Plasmodium falciparum Phosphatidylinositol 3- and 4-kinase, putative (PF3D7_0311300)

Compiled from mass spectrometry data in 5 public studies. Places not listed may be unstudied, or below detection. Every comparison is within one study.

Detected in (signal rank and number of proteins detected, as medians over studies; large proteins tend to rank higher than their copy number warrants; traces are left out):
• cultured cells  rank 1300 of 3800 (2 studies, 1000 to 1500)
• asexual blood stage (Plasmodium falciparum with Homo sapiens)  rank 1800 of 5900 (1 study)
• gametocytes  rank 1700 of 4300 (1 study)
• stage V gametocytes  rank 1400 of 2300 (1 study)
• cultured cells (Plasmodium falciparum with Homo sapiens)  rank 1600 of 2500 (1 study)